Mus musculus Fbxw14, F-box and WD-40 domain protein 14

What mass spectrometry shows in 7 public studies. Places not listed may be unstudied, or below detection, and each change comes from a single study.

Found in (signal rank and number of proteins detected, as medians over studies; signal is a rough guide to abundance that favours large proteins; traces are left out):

* oocytes and preimplantation embryos	rank 92 of 2600 (1 study)
* oocytes	rank 510 of 1800 (4 studies, 36 to 3000)
* morula	rank 1100 of 3300 (1 study)
* MII oocytes	rank 980 of 1800 (2 studies, 58 to 1900)

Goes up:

* oocytes isolated from mouse ovaries; postnatal day 5 vs day 2: 17x (n=6)
* oocytes isolated from mouse ovaries; postnatal day 10 vs day 5: 2.8x (n=6)
* oocytes isolated from mouse ovaries; postnatal day 15 vs day 10: 2.5x (n=6)